## NCU05264 Pyrimidine 5'-nucleotidase, Neurospora crassa

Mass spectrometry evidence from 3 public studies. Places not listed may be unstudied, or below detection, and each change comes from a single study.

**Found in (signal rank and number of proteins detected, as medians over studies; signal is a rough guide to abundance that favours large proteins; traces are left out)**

- cultured cells | rank 880 of 3200 (2 studies, 690 to 1100)
- mycelium | rank 1100 of 3600 (1 study)
- conidia | rank 1600 of 3600 (1 study)